**ytqA (Uncharacterized protein YtqA) in Bacillus subtilis [O35008]**

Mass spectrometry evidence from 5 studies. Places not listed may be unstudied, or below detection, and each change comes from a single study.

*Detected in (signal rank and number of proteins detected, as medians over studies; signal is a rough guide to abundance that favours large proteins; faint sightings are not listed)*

- cultured cells; #850 of 1700 (4 studies, 580 to 1100)
- pellicle biofilm; #1300 of 2500 (1 study)

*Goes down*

- Bacillus subtilis PY79 wild-type cells; 3% ethanol (60 min) vs untreated: 1.6× (n=3)
- Bacillus subtilis PY79 cells with stop codons in rsbRA and rsbS and deletion of other stressosome components; 3% ethanol (60 min) vs untreated, in rsbRA/rsbS stop-codon strain: 1.7× (n=3)
- pellicle biofilm of Bacillus subtilis NCIB 3610; 20 h vs 8 h of biofilm growth: 2.9× (n=3)
- pellicle biofilm of Bacillus subtilis NCIB 3610; 32 h vs 8 h of biofilm growth: 2.8× (n=3)